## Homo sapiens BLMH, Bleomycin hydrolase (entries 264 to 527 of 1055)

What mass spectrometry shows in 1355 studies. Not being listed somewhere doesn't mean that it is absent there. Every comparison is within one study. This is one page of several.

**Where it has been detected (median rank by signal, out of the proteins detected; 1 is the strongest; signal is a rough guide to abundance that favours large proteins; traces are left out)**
• LX-2 cells  #1200 of 7300 (2 studies, 1100 to 1400)
• pericytes (Homo sapiens with Human immunodeficiency virus 1 with Severe acute respiratory syndrome coronavirus 2)  #1200 of 6500 (1 study)
• glomerulus  #590 of 1600 (6 studies, 160 to 960)
• BT-549 cells  #1200 of 7000 (3 studies, 910 to 1600)
• EA.hy926 cells  #1300 of 7900 (2 studies, 1100 to 1600)
• pluripotent stem cell-derived neurons  #940 of 4100 (1 study)
• cultured cancer cells  #1400 of 8300 (1 study)
• SD-1 cells  #1100 of 5700 (1 study)
• induced pluripotent stem cells  #1200 of 7000 (20 studies, middle half 930 to 1600)
• glioblastoma stem cells  #870 of 3400 (1 study)
• HEL cells  #1100 of 5500 (1 study)
• NIH:OVCAR-3 cells  #1000 of 4900 (1 study)
• differentiated neurons  #850 of 3200 (1 study)
• SK-HEP-1 cells  #900 of 3600 (1 study)
• WM239A cells  #1300 of 7200 (1 study)
• ECRF24 cells  #860 of 3300 (1 study)
• SUP-T1 cells  #780 of 2700 (2 studies, 700 to 860)
• kidney tubular epithelial cells  #1400 of 9200 (1 study)
• induced hepatocytes  #1200 of 5900 (1 study)
• GAMG cells  #1300 of 7000 (2 studies, 930 to 1600)
• SW480 cells  #1300 of 6900 (7 studies, 470 to 3300)
• MUTZ-3 cells  #980 of 4200 (1 study)
• pericytes (Homo sapiens with Severe acute respiratory syndrome coronavirus 2)  #1200 of 6500 (1 study)
• HEK293T cells (Homo sapiens with Severe acute respiratory syndrome coronavirus 2)  #1100 of 5200 (1 study)
• leukemic stem/progenitor cells  #1300 of 7800 (1 study)
• intermediate monocytes  #980 of 4100 (1 study)
• T24 cells  #1000 of 4400 (4 studies, 710 to 1600)
• UMRC-2 cells  #750 of 2400 (1 study)
• SNU-475 cells  #490 of 1000 (1 study)
• OCI-AML2 cells  #1100 of 5200 (2 studies, 920 to 1300)
• cortical organoids  #1100 of 4900 (4 studies, 450 to 1200)
• bronchial epithelial cells  #1100 of 5500 (1 study)
• SW48 cells  #900 of 3400 (1 study)
• testis  #960 of 3900 (2 studies, 910 to 1000)
• T cells  #950 of 3700 (7 studies, 420 to 1800)
• gastric cancer cell lines  #1300 of 7500 (1 study)
• hepatocyte-like cells  #890 of 3300 (1 study)
• soleus muscle  #1100 of 4700 (2 studies, 1000 to 1100)
• Huh7 cells (Homo sapiens with Severe acute respiratory syndrome coronavirus 2)  #1200 of 5900 (2 studies, 760 to 1600)
• embryonic stem cells  #1300 of 7100 (6 studies, 680 to 1600)
• memory T cells  #1200 of 5500 (1 study)
• olfactory mucosa  #910 of 3300 (1 study)
• renal proximal tubular epithelial cells (Homo sapiens with BK polyomavirus)  #1400 of 7500 (1 study)
• U2OS cells  #1100 of 5000 (17 studies, middle half 660 to 1300)
• kidney organoids  #980 of 3800 (2 studies, 630 to 1300)
• pancreatic tumor  #1400 of 7600 (3 studies, 1300 to 1700)
• bile  #710 of 2000 (2 studies, 550 to 870)
• renal proximal tubular epithelial cells  #1400 of 7500 (1 study)
• mesangial cells  #1300 of 6800 (1 study)
• A549 cells (Homo sapiens with Influenza A virus)  #1300 of 7100 (4 studies, 980 to 2400)
• HepG2 cells  #1200 of 5800 (21 studies, middle half 950 to 1600)
• UT-7 cells  #1200 of 5900 (1 study)
• urothelial cells  #1400 of 7500 (1 study)
• sputum  #760 of 2200 (2 studies, 440 to 1100)
• RKO cells  #1200 of 5200 (9 studies, middle half 820 to 1400)
• neural stem cell spheroids  #830 of 2600 (1 study)
• NCI-H1975 cells  #1200 of 5500 (2 studies)
• Ishikawa cells  #1200 of 5400 (2 studies, 1000 to 1400)
• germinal vesicle oocytes  #1300 of 6000 (1 study)
• urothelial cells (Homo sapiens with BK polyomavirus)  #1400 of 7500 (1 study)
• skull bone marrow  #1100 of 4300 (1 study)
• ERα-CALUX cells  #1100 of 4700 (1 study)
• pancreatic neuroendocrine neoplasm  #1400 of 7000 (1 study)
• teratoma  #960 of 3400 (1 study)
• iPSC-derived neural stem cells (Homo sapiens with Dengue virus)  #640 of 1500 (1 study)
• skin dermal-epidermal junction  #500 of 920 (1 study)
• BT-474 cells  #1300 of 5800 (4 studies, 920 to 1600)
• HCC1937 cells  #1100 of 4100 (1 study)
• heart left ventricle  #1200 of 5500 (3 studies, 950 to 2000)
• MOLT-16 cells  #960 of 3400 (1 study)
• LNCaP cells  #1200 of 5000 (8 studies, middle half 900 to 1900)
• MelJuSo cells  #1200 of 5000 (2 studies, 1100 to 1300)
• tonsil  #1200 of 5000 (1 study)
• HFFF2 cells  #1400 of 6700 (1 study)
• bronchial epithelial cells (Homo sapiens with Severe acute respiratory syndrome-related coronavirus)  #1200 of 5400 (1 study)
• esophagus  #1100 of 4100 (2 studies, 1000 to 1100)
• LGG275 astrocytoma cells  #1200 of 5300 (1 study)
• H4 neuroglioma cells  #990 of 3500 (1 study)
• MM6 cells  #1300 of 5900 (1 study)
• bronchial epithelial cells (Homo sapiens with Severe acute respiratory syndrome coronavirus 2)  #1200 of 5400 (1 study)
• NCH82 cells  #860 of 2600 (1 study)
• hippocampal graft (Homo sapiens with Mus musculus)  #1500 of 7600 (1 study)
• LS180 cells  #1800 of 11000 (1 study)
• MV4-11 cells  #1400 of 6300 (6 studies, 620 to 1700)
• gingival crevicular fluid (Homo sapiens with microbial community)  #840 of 2500 (1 study)
• metastatic pancreatic ductal adenocarcinoma tumor  #1400 of 7000 (1 study)
• 22Rv1 cells  #1200 of 5100 (8 studies, middle half 890 to 1600)
• white matter  #1000 of 3600 (3 studies, 970 to 1700)
• lymphoblastoid cells  #1000 of 3600 (2 studies, 970 to 1100)
• wound fluid  #470 of 750 (1 study)
• peripheral blood leukocytes  #1100 of 4100 (1 study)
• C3A cells  #1000 of 3400 (1 study)
• Calu-3 cells (Homo sapiens with Severe acute respiratory syndrome coronavirus 2)  #1500 of 7400 (4 studies, 980 to 2200)
• CD4+CCR6+ T cells  #1200 of 5000 (1 study)
• urothelial tumor cells  #1100 of 3700 (1 study)
• P12-ICHIKAWA cells  #1000 of 3300 (1 study)
• PL-21 cells  #1300 of 5700 (1 study)
• iPSC-derived astrocytes  #1400 of 6800 (4 studies, 840 to 3700)
• bone marrow plasma cells  #1200 of 4900 (2 studies, 980 to 1500)
• colon goblet cells  #1400 of 6800 (1 study)
• mural thrombus  #720 of 1700 (1 study)
• OVSAHO cells  #1200 of 5000 (1 study)
• ML-2 cells  #1300 of 5800 (1 study)
• Huh1 cells  #1300 of 5900 (2 studies, 1200 to 1400)
• HBEC3-KT cells  #1200 of 4600 (1 study)
• pelvis  #1300 of 5400 (1 study)
• MDA-MB-231-LM2 cells  #1300 of 5600 (1 study)
• iPSC-derived neural stem cells  #680 of 1500 (1 study)
• KURAMOCHI cells  #1300 of 5100 (1 study)
• heart  #1100 of 4200 (3 studies, 970 to 2500)
• OECM-1 cells  #1400 of 6700 (1 study)
• D283 Med cells  #1700 of 9600 (1 study)
• dermal microvascular endothelial cells  #1500 of 6700 (2 studies, 1200 to 1700)
• hCMEC/D3 cells  #1300 of 5500 (2 studies, 1000 to 1600)
• ocular surface  #710 of 1600 (1 study)
• RD cells (Homo sapiens with Enterovirus A71)  #910 of 2600 (1 study)
• naive pluripotent stem cells  #1200 of 4300 (1 study)
• iPSC-derived microglia  #1400 of 6500 (3 studies, 1400 to 1600)
• brain microvascular endothelial cells  #1300 of 4900 (5 studies, 850 to 2700)
• iPSC-derived neural stem cells (Homo sapiens with Zika virus)  #700 of 1500 (1 study)
• pleura  #1300 of 5500 (1 study)
• ACHN cells  #1100 of 3400 (1 study)
• sonicate fluid  #570 of 1000 (1 study)
• Caki-2 cells  #1000 of 3300 (1 study)
• bone marrow mesenchymal progenitor cells  #1100 of 3500 (1 study)
• meninges  #1000 of 3100 (1 study)
• RPE1 cells  #1200 of 4600 (3 studies, 1100 to 1400)
• cerebrospinal fluid  #670 of 1300 (3 studies, 640 to 760)
• naive T cells  #1300 of 5400 (1 study)
• OVCAR-8 cells  #1500 of 6300 (2 studies, 700 to 2200)
• OV81.2 cells  #1600 of 7200 (1 study)
• JHOC-5 cells  #1500 of 6900 (2 studies)
• A549 cells  #1500 of 6300 (26 studies, middle half 1200 to 1900)
• amniotic fluid  #760 of 1700 (2 studies, 740 to 790)
• U-87 MG cells  #1300 of 5200 (4 studies, 1000 to 2100)
• lung adenocarcinoma cells  #1600 of 7100 (2 studies, 980 to 2100)
• bone marrow  #1100 of 3800 (2 studies, 800 to 1500)
• Huh7 cells (Homo sapiens with Zika virus)  #790 of 1800 (1 study)
• CD34+ bone marrow cells  #1200 of 4100 (1 study)
• naive B cells  #1100 of 3300 (2 studies, 230 to 1900)
• microglia  #1600 of 7200 (1 study)
• WaGa cells (Homo sapiens with Merkel cell polyomavirus)  #1200 of 4200 (1 study)
• 3D intestinal model  #620 of 1100 (1 study)
• blood neutrophils  #1200 of 3800 (9 studies, middle half 1000 to 1300)
• skull  #1200 of 4200 (2 studies, 640 to 1800)
• OVCAR-3 cells  #1800 of 8700 (2 studies, 720 to 2800)
• drain fluid  #730 of 1500 (1 study)
• fibroblasts  #1600 of 6800 (5 studies, 1100 to 3100)
• THP-1 cells (Homo sapiens with Semliki Forest virus)  #1300 of 4900 (1 study)
• dentate gyrus  #1300 of 4900 (1 study)
• THP-1 macrophages  #1300 of 4800 (9 studies, middle half 1200 to 1500)
• bone marrow mesenchymal stromal cells  #1300 of 4800 (2 studies, 1200 to 1400)
• H1792 cells  #1000 of 2900 (1 study)
• NBL-S cells  #1200 of 3900 (1 study)
• SK-MEL-239 cells  #1300 of 4700 (1 study)
• aortic valve  #1200 of 3800 (1 study)
• surgical drain fluid  #790 of 1700 (1 study)
• BxPC-3 cells  #1100 of 3300 (3 studies, 1100 to 1400)
• Mono-Mac-6 cells  #1500 of 6000 (1 study)
• KMS-34 cells  #1300 of 4700 (1 study)
• N/TERT keratinocytes  #1300 of 4700 (1 study)
• epithelial cells  #1000 of 2900 (1 study)
• breast tumor  #1200 of 4100 (7 studies, 240 to 2200)
• triple-negative breast cancer cells  #930 of 2300 (1 study)
• Panc-1 cells  #1500 of 5600 (6 studies, 950 to 1600)
• MO3.13 cells  #990 of 2600 (2 studies, 960 to 1000)
• vertebra bone marrow  #1500 of 5400 (1 study)
• LS174T cells  #1400 of 4700 (2 studies, 870 to 1800)
• bone marrow reticulocytes  #830 of 1700 (1 study)
• hESC-derived organoids  #1700 of 7200 (1 study)
• SK-MEL-28 cells  #2100 of 11000 (1 study)
• transplanted colon organoids  #1400 of 4700 (1 study)
• MDA-MB-231 cells  #1400 of 4700 (35 studies, middle half 1000 to 1600)
• cultured breast cell line  #1700 of 6900 (1 study)
• intervertebral disc  #750 of 1400 (1 study)
• 1321N1 cells  #2100 of 11000 (1 study)
• RCC4 cells  #1600 of 6300 (1 study)
• Huh7 cells (Homo sapiens with Poliovirus)  #850 of 1800 (1 study)
• carotid atherosclerotic plaque  #1300 of 4400 (1 study)
• oral squamous cell carcinoma  #1400 of 4600 (1 study)
• esophageal epithelium  #1000 of 2500 (1 study)
• MIA PaCa-2 cells  #1500 of 5600 (10 studies, middle half 1300 to 2100)
• THP-1 cells (Homo sapiens with Mycobacterium marinum)  #1100 of 3100 (1 study)
• infrarenal aorta  #980 of 2300 (1 study)
• PeTa cells  #1200 of 3700 (1 study)
• mature scar  #770 of 1400 (1 study)
• SK-MEL-147 cells  #1800 of 8000 (1 study)
• hepatic progenitor cells  #1200 of 3400 (1 study)
• kidney tubules  #1400 of 5000 (1 study)
• Caco-2 cells  #1400 of 4900 (6 studies, 1100 to 4700)
• iPSC-derived podocytes  #1200 of 3400 (1 study)
• C1R cells  #980 of 2200 (1 study)
• lung microvascular endothelial cells  #1400 of 4600 (1 study)
• reticulocytes  #710 of 1200 (1 study)
• carotid artery  #970 of 2200 (1 study)
• GSC456 glioblastoma stem cells  #1700 of 7000 (1 study)
• subcutaneous adipose tissue  #1200 of 3100 (4 studies, 900 to 2700)
• A549 cells (Homo sapiens with Human adenovirus C serotype 5)  #1600 of 5600 (1 study)
• gingival fibroblasts (Homo sapiens with Human alphaherpesvirus 1)  #1500 of 5200 (1 study)
• BLM cells  #1800 of 7700 (1 study)
• cancer cell lines  #1700 of 6900 (2 studies, 840 to 2600)
• bone marrow stromal cells  #1100 of 2800 (2 studies, 1000 to 1200)
• fibroblasts (Homo sapiens with Murine respirovirus)  #1800 of 7300 (1 study)
• urothelial tumoroids  #1300 of 3800 (1 study)
• KGN cells  #1300 of 4100 (3 studies, 770 to 2000)
• liver sinusoidal endothelial cells  #1700 of 6800 (1 study)
• B cells  #1400 of 4400 (2 studies, 810 to 2000)
• A431 cells  #1700 of 6200 (4 studies, 1000 to 4400)
• activated CD4+ T cells  #1200 of 3400 (1 study)
• THP-1 cells  #1500 of 4800 (17 studies, middle half 1000 to 1700)
• limbal epithelial stem cells  #1400 of 4100 (1 study)
• OKF6/TERT1 cells  #1400 of 4100 (1 study)
• skin-derived mast cells  #1400 of 4100 (1 study)
• NT2-D1 cells  #1500 of 4800 (1 study)
• valve interstitial cells  #1900 of 7600 (1 study)
• uterine fluid  #1000 of 2400 (1 study)
• occipital artery  #1400 of 4200 (1 study)
• skeletal muscle  #1000 of 2300 (14 studies, middle half 790 to 1100)
• U251 cells  #1600 of 5400 (3 studies, 780 to 2200)
• hTERT RPE-1 cells  #1800 of 7100 (3 studies, 1400 to 2400)
• Calu-3 cells  #1900 of 7400 (2 studies, 1300 to 2400)
• 3D intestinal model (Homo sapiens with Entamoeba histolytica)  #760 of 1200 (1 study)
• luminal progenitor cells  #1600 of 5800 (1 study)
• peripheral blood AML blasts  #1600 of 5500 (1 study)
• A431/CCKBR cells  #1300 of 3500 (1 study)
• HPNE cells  #1500 of 4900 (1 study)
• OMM2.5 cells  #1300 of 3400 (1 study)
• peripheral blood leukemia cells  #1600 of 5600 (3 studies, 1600 to 1700)
• acute myeloid leukemia cells  #1400 of 4300 (1 study)
• ARPE-19 cells  #1800 of 6600 (2 studies, 980 to 2500)
• trophectoderm-like cells  #2000 of 8600 (1 study)
• enteroids  #1700 of 6300 (1 study)
• cerebral cortex  #1600 of 5500 (4 studies, 970 to 1900)
• LPS141 cells  #1800 of 6600 (1 study)
• placenta  #980 of 2000 (2 studies, 900 to 1100)
• A549 cells (Homo sapiens with Influenza B virus)  #1600 of 5300 (1 study)
• SK-N-BE(2) cells (Homo sapiens with Human alphaherpesvirus 3)  #1600 of 5600 (1 study)
• T47D cells  #1400 of 4300 (8 studies, middle half 1300 to 1500)
• HepAD38 cells  #1500 of 4400 (1 study)
• granulosa cells  #1400 of 4000 (4 studies, 1100 to 1800)
• A549-ACE2 cells (Homo sapiens with Severe acute respiratory syndrome coronavirus 2)  #1700 of 5700 (3 studies, 1300 to 2000)
• urine  #1100 of 2300 (3 studies, 970 to 1100)
• ES-2 cells  #1500 of 4800 (1 study)
• pancreatic tumor stroma  #980 of 1900 (1 study)
• A549 cells (Homo sapiens with Severe acute respiratory syndrome coronavirus 2)  #1400 of 4100 (4 studies, 1200 to 1600)
• C-33 A cells  #820 of 1400 (1 study)
• iPSC-derived macrophages  #1600 of 5300 (3 studies, 1200 to 2300)
• A549-ACE2 cells (Homo sapiens with Severe acute respiratory syndrome-related coronavirus)  #1700 of 5700 (1 study)
• KCNR cells  #2100 of 8700 (1 study)
• exocrine pancreas  #1700 of 5800 (2 studies, 810 to 2600)
• bone marrow mesenchymal stem cells  #1700 of 5500 (2 studies, 960 to 2400)
• NCI-H1650 cells  #1300 of 3300 (1 study)
• HUVEC-CS cells  #1700 of 5900 (1 study)
• SK-N-BE(2)-C cells  #1500 of 4700 (1 study)
• HT-1080 cells  #1600 of 5000 (5 studies, 1000 to 3600)
• femoral artery  #1400 of 3600 (1 study)
• adipose tissue mast cells  #1200 of 3000 (1 study)
• blood platelets  #1300 of 3200 (3 studies, 370 to 1500)
• trophoblast stem cells  #1600 of 5200 (2 studies, 1000 to 2300)
• iPS cells  #1300 of 3400 (5 studies, 490 to 1400)
• tumor pericytes  #1700 of 5600 (1 study)
• dermis  #1200 of 2500 (2 studies, 1100 to 1200)
• TT cells  #2100 of 8100 (1 study)
• synovial fibroblasts  #1800 of 6000 (1 study)